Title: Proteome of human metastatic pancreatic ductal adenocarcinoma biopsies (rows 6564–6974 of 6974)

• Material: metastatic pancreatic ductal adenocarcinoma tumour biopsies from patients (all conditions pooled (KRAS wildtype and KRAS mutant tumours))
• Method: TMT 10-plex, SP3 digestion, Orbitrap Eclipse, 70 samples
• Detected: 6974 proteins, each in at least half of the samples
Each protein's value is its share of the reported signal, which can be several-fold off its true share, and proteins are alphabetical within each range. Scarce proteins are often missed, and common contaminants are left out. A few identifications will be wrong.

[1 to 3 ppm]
gene name	description
ACTR6	Actin-related protein 6
AFF4	AF4/FMR2 family member 4
AGAP1	Arf-GAP with GTPase, ANK repeat and PH domain-containing protein 1
AKT3	RAC-gamma serine/threonine-protein kinase
ANAPC4	Anaphase-promoting complex subunit 4
ANGEL2	Protein angel homolog 2
AP4M1	AP-4 complex subunit mu-1
ARHGAP42	Rho GTPase-activating protein 42
ARID4A	AT-rich interactive domain-containing protein 4A
ATP7A	Copper-transporting ATPase 1
BAG4	BAG family molecular chaperone regulator 4
BAHCC1	BAH and coiled-coil domain-containing protein 1
BET1L	BET1-like protein
BNIP3L	BCL2/adenovirus E1B 19 kDa protein-interacting protein 3-like
BOK	Bcl-2-related ovarian killer protein
BTBD2	BTB/POZ domain-containing protein 2
C19orf47	Uncharacterized protein C19orf47
C1GALT1C1	C1GALT1-specific chaperone 1
CCDC61	Centrosomal protein CCDC61
CCDC88C	Protein Daple
CCP110	Centriolar coiled-coil protein of 110 kDa
CDK14	Cyclin-dependent kinase 14
CDKN2AIPNL	CDKN2AIP N-terminal-like protein
CEP41	Centrosomal protein of 41 kDa
CERS5	Ceramide synthase 5
CHTF18	Chromosome transmission fidelity protein 18 homolog
CIAO2B	Cytosolic iron-sulfur assembly component 2B
CLDND1	Claudin domain-containing protein 1
CLGN	Calmegin
CNNM3	Metal transporter CNNM3
CNOT4	CCR4-NOT transcription complex subunit 4
CNST	Consortin
COA4	Cytochrome c oxidase assembly factor 4 homolog, mitochondrial
COMMD6	COMM domain-containing protein 6
COQ7	NADPH-dependent 3-demethoxyubiquinone 3-hydroxylase, mitochondrial
CRACR2A	EF-hand calcium-binding domain-containing protein 4B
CRISPLD2	Cysteine-rich secretory protein LCCL domain-containing 2
CTSO	Cathepsin O
CYTH2	Cytohesin-2
DBH	Dopamine beta-hydroxylase
DENND2D	DENN domain-containing protein 2D
DGKH	Diacylglycerol kinase eta
DNAJC12	DnaJ homolog subfamily C member 12
EIF5A2	Eukaryotic translation initiation factor 5A-2
ETS1	Protein C-ets-1
FADS2	Acyl-CoA 6-desaturase
FAM117B	Protein FAM117B
FANCI	Fanconi anemia group I protein
FER	Tyrosine-protein kinase Fer
FOXP1	Forkhead box protein P1
FZD6	Frizzled-6
GAB1	GRB2-associated-binding protein 1
GATB	Glutamyl-tRNA(Gln) amidotransferase subunit B, mitochondrial
GATC	Glutamyl-tRNA(Gln) amidotransferase subunit C, mitochondrial
GPATCH2	G patch domain-containing protein 2
GTF2H4	General transcription factor IIH subunit 4
GUF1	Translation factor GUF1, mitochondrial
GZMA	Granzyme A
HDDC2	5'-deoxynucleotidase HDDC2
HGF	Hepatocyte growth factor
HLA-DQA1	HLA class II histocompatibility antigen, DQ alpha 1 chain
HSPA6	Heat shock 70 kDa protein 6
HYCC2	Hyccin 2
ING3	Inhibitor of growth protein 3
ISG20	Interferon-stimulated gene 20 kDa protein
KCNN4	Intermediate conductance calcium-activated potassium channel protein 4
KIFAP3	Kinesin-associated protein 3
KIFC1	Kinesin-like protein KIFC1
LAMA1	Laminin subunit alpha-1
LYRM7	Complex III assembly factor LYRM7
MAGEC1	Melanoma-associated antigen C1
MARCHF6	E3 ubiquitin-protein ligase MARCHF6
MAST4	Microtubule-associated serine/threonine-protein kinase 4
MIEN1	Migration and invasion enhancer 1
MMP7	Matrilysin
MMS19	MMS19 nucleotide excision repair protein homolog
MRPL34	Large ribosomal subunit protein bL34m
MSL1	Male-specific lethal 1 homolog
MTMR2	Phosphatidylinositol-3,5-bisphosphate 3-phosphatase MTMR2
MTX2	Metaxin-2
NAB1	NGFI-A-binding protein 1
NCCRP1	F-box only protein 50
NRDE2	Nuclear exosome regulator NRDE2
NUBPL	Iron-sulfur cluster transfer protein NUBPL
OAS1	2'-5'-oligoadenylate synthase 1
OTULINL	Inactive ubiquitin thioesterase OTULINL
PAMR1	Inactive serine protease PAMR1
PAN2	PAN2-PAN3 deadenylation complex catalytic subunit PAN2
PAPLN	Papilin
PAXIP1	PAX-interacting protein 1
PDK1	[Pyruvate dehydrogenase (acetyl-transferring)] kinase isozyme 1, mitochondrial
PHLDB3	Pleckstrin homology-like domain family B member 3
POLR1D	Protein POLR1D, isoform 2
POLR2D	DNA-directed RNA polymerase II subunit RPB4
PROM2	Prominin-2
PRXL2B	Prostamide/prostaglandin F synthase
PSMG2	Proteasome assembly chaperone 2
PTPRG	Receptor-type tyrosine-protein phosphatase gamma
QRSL1	Glutamyl-tRNA(Gln) amidotransferase subunit A, mitochondrial
RAB22A	Ras-related protein Rab-22A
RAD18	E3 ubiquitin-protein ligase RAD18
RBFA	Putative ribosome-binding factor A, mitochondrial
RGS19	Regulator of G-protein signaling 19
RHBDF1	Inactive rhomboid protein 1
RIN1	Ras and Rab interactor 1
RIN2	Ras and Rab interactor 2
RIOX1	Ribosomal oxygenase 1
S100A1	Protein S100-A1
SELL	L-selectin
SFT2D3	Vesicle transport protein SFT2C
SINHCAF	SIN3-HDAC complex-associated factor
SLC11A2	Natural resistance-associated macrophage protein 2
SLC12A6	Solute carrier family 12 member 6
SLC30A6	Zinc transporter 6
SNX15	Sorting nexin-15
SNX8	Sorting nexin-8
SOX5	Transcription factor SOX-5
STK17B	Serine/threonine-protein kinase 17B
STXBP5	Syntaxin-binding protein 5
SYNJ1	Synaptojanin-1
TADA3	Transcriptional adapter 3
TAF4	Transcription initiation factor TFIID subunit 4
TASOR2	Protein TASOR 2
TGFBR1	TGF-beta receptor type-1
TMEM38B	Trimeric intracellular cation channel type B
TOM1L2	TOM1-like protein 2
TRAM2	Translocating chain-associated membrane protein 2
TRDN	Triadin
TRIAP1	TP53-regulated inhibitor of apoptosis 1
TRMT5	tRNA (guanine(37)-N(1))-methyltransferase
TRPT1	tRNA 2'-phosphotransferase 1
TRPV4	Transient receptor potential cation channel subfamily V member 4
TUBGCP4	Gamma-tubulin complex component 4
TUT4	Terminal uridylyltransferase 4
UAP1L1	UDP-N-acetylhexosamine pyrophosphorylase-like protein 1
UBP1	Upstream-binding protein 1
UCKL1	Uridine-cytidine kinase-like 1
UQCC1	Ubiquinol-cytochrome c reductase complex assembly factor 1
VRK2	Serine/threonine-protein kinase VRK2
WDR4	tRNA (guanine-N(7)-)-methyltransferase non-catalytic subunit WDR4
ZBTB3	Zinc finger and BTB domain-containing protein 3
ZFC3H1	Zinc finger C3H1 domain-containing protein
ZNF217	Zinc finger protein 217
ZNF280C	Zinc finger protein 280C

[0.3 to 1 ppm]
gene	protein
AAR2	Protein AAR2 homolog
ABRAXAS1	BRCA1-A complex subunit Abraxas 1
ACP6	Lysophosphatidic acid phosphatase type 6
ADGRG6	Adhesion G-protein coupled receptor G6
AGPAT4	1-acyl-sn-glycerol-3-phosphate acyltransferase delta
AKTIP	AKT-interacting protein
AMOTL1	Angiomotin-like protein 1
ANKS4B	Ankyrin repeat and SAM domain-containing protein 4B
ANXA8	Annexin A8
AP3M2	AP-3 complex subunit mu-2
ARHGEF28	Rho guanine nucleotide exchange factor 28
ARID2	AT-rich interactive domain-containing protein 2
ARID3A	AT-rich interactive domain-containing protein 3A
ARK2N	Protein ARK2N
ARMC10	Armadillo repeat-containing protein 10
ARMH3	Armadillo-like helical domain-containing protein 3
ART4	Ecto-ADP-ribosyltransferase 4
ASDURF	ASNSD1 upstream open reading frame protein
ATF7	Cyclic AMP-dependent transcription factor ATF-7
ATN1	Atrophin-1
ATP13A3	Polyamine-transporting ATPase 13A3
ATP1B2	Sodium/potassium-transporting ATPase subunit beta-2
BIRC2	Baculoviral IAP repeat-containing protein 2
BLOC1S5	Biogenesis of lysosome-related organelles complex 1 subunit 5
BORCS7	BLOC-1-related complex subunit 7
BRMS1L	Breast cancer metastasis-suppressor 1-like protein
C1orf226	Uncharacterized protein C1orf226
CAPN15	Calpain-15
CARD9	Caspase recruitment domain-containing protein 9
CCDC117	Coiled-coil domain-containing protein 117
CCDC127	Coiled-coil domain-containing protein 127
CCDC167	Coiled-coil domain-containing protein 167
CCDC85C	Coiled-coil domain-containing protein 85C
CCNH	Cyclin-H
CCNYL1	Cyclin-Y-like protein 1
CD2	T-cell surface antigen CD2
CDR2L	Cerebellar degeneration-related protein 2-like
CEP43	Centrosomal protein 43
CHCHD5	Coiled-coil-helix-coiled-coil-helix domain-containing protein 5
CHST14	Carbohydrate sulfotransferase 14
CHST4	Carbohydrate sulfotransferase 4
CIZ1	Cip1-interacting zinc finger protein
CLEC1B	C-type lectin domain family 1 member B
CLK3	Dual specificity protein kinase CLK3
CNOT11	CCR4-NOT transcription complex subunit 11
COL21A1	Collagen alpha-1(XXI) chain
COMMD1	COMM domain-containing protein 1
COX19	Cytochrome c oxidase assembly protein COX19
CPSF4	Cleavage and polyadenylation specificity factor subunit 4
CRYBG2	Beta/gamma crystallin domain-containing protein 2
CSF1R	Macrophage colony-stimulating factor 1 receptor
CSGALNACT2	Chondroitin sulfate N-acetylgalactosaminyltransferase 2
CSTF2T	Cleavage stimulation factor subunit 2 tau variant
CYP4F12	Cytochrome P450 4F12
DERPC	Decreased expression in renal and prostate cancer protein
DGUOK	Deoxyguanosine kinase, mitochondrial
DNASE1L3	Deoxyribonuclease gamma
DOHH	Deoxyhypusine hydroxylase
DPCD	Protein DPCD
DROSHA	Ribonuclease 3
DUOXA2	Dual oxidase maturation factor 2
DUSP23	Dual specificity protein phosphatase 23
DYM	Dymeclin
ECSCR	Endothelial cell-specific chemotaxis regulator
EIF4EBP2	Eukaryotic translation initiation factor 4E-binding protein 2
ERAL1	GTPase Era, mitochondrial
EVI5L	EVI5-like protein
FAIM	Fas apoptotic inhibitory molecule 1
FAM32A	Protein FAM32A
FAM83F	Protein FAM83F
FBLN7	Fibulin-7
FCF1	rRNA-processing protein FCF1 homolog
FLRT3	Leucine-rich repeat transmembrane protein FLRT3
FLVCR1	Choline/ethanolamine transporter FLVCR1
FMN1	Formin-1
FPR3	N-formyl peptide receptor 3
FRMD4A	FERM domain-containing protein 4A
FRMD6	FERM domain-containing protein 6
FRRS1	Ferric-chelate reductase 1
FURIN	Furin
GABPB1	GA-binding protein subunit beta-1
GEMIN2	Gem-associated protein 2
GGA3	ADP-ribosylation factor-binding protein GGA3
GINS4	DNA replication complex GINS protein SLD5
GJA1	Gap junction alpha-1 protein
GLMP	Glycosylated lysosomal membrane protein
GLTP	Glycolipid transfer protein
GMNN	Geminin
GRAMD1A	Protein Aster-A
GREM1	Gremlin-1
GRHL2	Grainyhead-like protein 2 homolog
GTF2H1	General transcription factor IIH subunit 1
GTPBP10	GTP-binding protein 10
GTSF1	Gametocyte-specific factor 1
HDDC3	Guanosine-3',5'-bis(diphosphate) 3'-pyrophosphohydrolase MESH1
HECA	Headcase protein homolog
HELZ	Probable helicase with zinc finger domain
HOMER2	Homer protein homolog 2
HPSE	Heparanase
IFT172	Intraflagellar transport protein 172 homolog
IFT27	Intraflagellar transport protein 27 homolog
IFT81	Intraflagellar transport protein 81 homolog
IGFBP2	Insulin-like growth factor-binding protein 2
INCENP	Inner centromere protein
ITFG2	KICSTOR complex protein ITFG2
ITPKA	Inositol-trisphosphate 3-kinase A
KCTD18	BTB/POZ domain-containing protein KCTD18
KCTD3	BTB/POZ domain-containing protein KCTD3
KLF13	Krueppel-like factor 13
KLK11	Kallikrein-11
KMT2A	Histone-lysine N-methyltransferase 2A
LIMK1	LIM domain kinase 1
LIMK2	LIM domain kinase 2
LRCH3	DISP complex protein LRCH3
LRRC1	Leucine-rich repeat-containing protein 1
MAF1	Repressor of RNA polymerase III transcription MAF1 homolog
MAGI3	Membrane-associated guanylate kinase, WW and PDZ domain-containing protein 3
MALT1	Mucosa-associated lymphoid tissue lymphoma translocation protein 1
MAP3K6	Mitogen-activated protein kinase kinase kinase 6
MAP4K3	Mitogen-activated protein kinase kinase kinase kinase 3
MASP2	Mannan-binding lectin serine protease 2
MAZ	Myc-associated zinc finger protein
MBOAT1	Membrane-bound glycerophospholipid O-acyltransferase 1
MCL1	Induced myeloid leukemia cell differentiation protein Mcl-1
MED16	Mediator of RNA polymerase II transcription subunit 16
MED17	Mediator of RNA polymerase II transcription subunit 17
MFSD11	UNC93-like protein MFSD11
MGA	MAX gene-associated protein
MGRN1	E3 ubiquitin-protein ligase MGRN1
MIEF1	Mitochondrial dynamics protein MIEF1
MOCS3	Adenylyltransferase and sulfurtransferase MOCS3
MRFAP1	MORF4 family-associated protein 1
MRPL21	Large ribosomal subunit protein bL21m
MRPL32	Large ribosomal subunit protein bL32m
MRPL36	Large ribosomal subunit protein bL36m
MRPL51	Large ribosomal subunit protein mL51
MST1R	Macrophage-stimulating protein receptor
MTG1	Mitochondrial ribosome-associated GTPase 1
MTG2	Mitochondrial ribosome-associated GTPase 2
MTIF3	Translation initiation factor IF-3, mitochondrial
MYO15B	Unconventional myosin-XVB
NAA30	N-alpha-acetyltransferase 30
NAGPA	N-acetylglucosamine-1-phosphodiester alpha-N-acetylglucosaminidase
NAGS	N-acetylglutamate synthase, mitochondrial
NAIP	Baculoviral IAP repeat-containing protein 1
NALCN	Sodium leak channel NALCN
NAT2	Arylamine N-acetyltransferase 2
NFATC2IP	NFATC2-interacting protein
NGFR	Tumor necrosis factor receptor superfamily member 16
NLRP2	NACHT, LRR and PYD domains-containing protein 2
NMES1	Normal mucosa of esophagus-specific gene 1 protein
NMRAL1	NmrA-like family domain-containing protein 1
NOTCH1	Neurogenic locus notch homolog protein 1
NRBF2	Nuclear receptor-binding factor 2
NSUN6	tRNA (cytosine(72)-C(5))-methyltransferase NSUN6
NUDT1	Oxidized purine nucleoside triphosphate hydrolase
NUF2	Kinetochore protein Nuf2
OARD1	ADP-ribose glycohydrolase OARD1
OLR1	Oxidized low-density lipoprotein receptor 1
OSGEPL1	tRNA N6-adenosine threonylcarbamoyltransferase, mitochondrial
P2RX7	P2X purinoceptor 7
PACS2	Phosphofurin acidic cluster sorting protein 2
PCID2	PCI domain-containing protein 2
PDCD2	Programmed cell death protein 2
PDE4D	3',5'-cyclic-AMP phosphodiesterase 4D
PDE8A	High affinity cAMP-specific and IBMX-insensitive 3',5'-cyclic phosphodiesterase 8A
PHF20L1	PHD finger protein 20-like protein 1
PIGG	GPI ethanolamine phosphate transferase 2, catalytic subunit
PKD2	Polycystin-2
PKIB	cAMP-dependent protein kinase inhibitor beta
PLA2G12B	Group XIIB secretory phospholipase A2-like protein
PLCB1	1-phosphatidylinositol 4,5-bisphosphate phosphodiesterase beta-1
POLA1	DNA polymerase alpha catalytic subunit
POLR3F	DNA-directed RNA polymerase III subunit RPC6
POLRMT	DNA-directed RNA polymerase, mitochondrial
PPP1R3B	Protein phosphatase 1 regulatory subunit 3B
PPP4C	Serine/threonine-protein phosphatase 4 catalytic subunit
PRIM1	DNA primase small subunit
PRR12	Proline-rich protein 12
PRR36	Proline-rich protein 36
PSMG4	Proteasome assembly chaperone 4
PUDP	Pseudouridine-5'-phosphatase
PUS3	tRNA pseudouridine(38/39) synthase
PXK	PX domain-containing protein kinase-like protein
PYROXD1	Pyridine nucleotide-disulfide oxidoreductase domain-containing protein 1
RAB11FIP4	Rab11 family-interacting protein 4
RCL1	RNA 3'-terminal phosphate cyclase-like protein
REPIN1	DNA-binding protein REPIN1
RERE	Arginine-glutamic acid dipeptide repeats protein
RFC3	Replication factor C subunit 3
RFC5	Replication factor C subunit 5
RFK	Riboflavin kinase
RNASEH2A	Ribonuclease H2 subunit A
RNF126	E3 ubiquitin-protein ligase RNF126
RNF25	E3 ubiquitin-protein ligase RNF25
RNPC3	RNA-binding region-containing protein 3
ROBO1	Roundabout homolog 1
RSRC1	Serine/Arginine-related protein 53
RWDD4	RWD domain-containing protein 4
SAMD4B	Protein Smaug homolog 2
SEC61G	Protein transport protein Sec61 subunit gamma
SEMA3B	Semaphorin-3B
SENP7	Sentrin-specific protease 7
SERINC3	Serine incorporator 3
SERPINB2	Plasminogen activator inhibitor 2
SEZ6L2	Seizure 6-like protein 2
SFXN4	Sideroflexin-4
SH3RF1	E3 ubiquitin-protein ligase SH3RF1
SLC2A13	Proton myo-inositol cotransporter
SLC6A1	Sodium- and chloride-dependent GABA transporter 1
SLC9A6	Sodium/hydrogen exchanger 6
SLFN11	Schlafen family member 11
SMYD3	Histone-lysine N-methyltransferase SMYD3
SNX14	Sorting nexin-14
SP140L	Nuclear body protein SP140-like protein
SPC24	Kinetochore protein Spc24
SPG11	Spatacsin
SS18	Protein SSXT
STX17	Syntaxin-17
SVEP1	Sushi, von Willebrand factor type A, EGF and pentraxin domain-containing protein 1
TAF10	Transcription initiation factor TFIID subunit 10
TBC1D13	TBC1 domain family member 13
TC2N	Tandem C2 domains nuclear protein
TCEAL1	Transcription elongation factor A protein-like 1
THTPA	Thiamine-triphosphatase
TMEM181	Transmembrane protein 181
TMEM201	Transmembrane protein 201
TMEM65	Transmembrane protein 65
TNFAIP6	Tumor necrosis factor-inducible gene 6 protein
TOPBP1	DNA topoisomerase 2-binding protein 1
TRADD	Tumor necrosis factor receptor type 1-associated DEATH domain protein
TRAF7	E3 ubiquitin-protein ligase TRAF7
TRMT61A	tRNA (adenine(58)-N(1))-methyltransferase catalytic subunit TRMT61A
TRMU	Mitochondrial tRNA-specific 2-thiouridylase 1
TRPS1	Zinc finger transcription factor Trps1
TTI1	TELO2-interacting protein 1 homolog
TTPAL	Alpha-tocopherol transfer protein-like
UBE2A	Ubiquitin-conjugating enzyme E2 A
UBE3B	Ubiquitin-protein ligase E3B
UBN1	Ubinuclein-1
URB2	Unhealthy ribosome biogenesis protein 2 homolog
VMA21	Vacuolar ATPase assembly integral membrane protein VMA21
VRK3	Serine/threonine-protein kinase VRK3
WARS2	Tryptophan--tRNA ligase, mitochondrial
WDR41	WD repeat-containing protein 41
ZC3H8	Zinc finger CCCH domain-containing protein 8
ZDHHC7	Palmitoyltransferase ZDHHC7
ZFYVE27	Protrudin
ZNF318	Zinc finger protein 318
ZNF346	Zinc finger protein 346

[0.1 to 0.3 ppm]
gene	protein name
ARHGEF10	Rho guanine nucleotide exchange factor 10
ATG4C	Cysteine protease ATG4C
CABLES1	CDK5 and ABL1 enzyme substrate 1
CD180	CD180 antigen
CIR1	Corepressor interacting with RBPJ 1
ERI3	ERI1 exoribonuclease 3
FBXW5	F-box/WD repeat-containing protein 5
GANC	Neutral alpha-glucosidase C
GATAD1	GATA zinc finger domain-containing protein 1
MARS2	Methionine--tRNA ligase, mitochondrial
MCAT	Malonyl-CoA-acyl carrier protein transacylase, mitochondrial
MR1	Major histocompatibility complex class I-related protein 1
NFU1	NFU1 iron-sulfur cluster scaffold homolog, mitochondrial
NSMCE1	Non-structural maintenance of chromosomes element 1 homolog
PDZD11	PDZ domain-containing protein 11
SEMA4G	Semaphorin-4G
ZBTB4	Zinc finger and BTB domain-containing protein 4